**dapX Probable N-acetyl-LL-diaminopimelate aminotransferase, Bacillus subtilis [P16524]**

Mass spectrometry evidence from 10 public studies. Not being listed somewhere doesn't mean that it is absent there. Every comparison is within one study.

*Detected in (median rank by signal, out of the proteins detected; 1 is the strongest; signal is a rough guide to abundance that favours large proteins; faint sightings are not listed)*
- pellicle biofilm | no. 360 of 2500 (1 study)
- spores | no. 460 of 1800 (1 study)
- cultured cells | no. 550 of 1700 (7 studies, 370 to 920)
- spores and germinating cells | no. 760 of 1500 (1 study)

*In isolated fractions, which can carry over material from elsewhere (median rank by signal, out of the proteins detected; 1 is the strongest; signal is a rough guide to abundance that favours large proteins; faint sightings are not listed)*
- cultured cells, soluble fraction | no. 470 of 1700 (1 study)

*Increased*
- 60 min at 54 °C vs before heat shock, wild type [Bacillus subtilis cultures grown in LB medium at 37 °C]: 2.1-fold (n=3)
- ymcA deletion vs wild type, before heat shock [Bacillus subtilis cultures grown in LB medium at 37 °C]: 2-fold (n=3)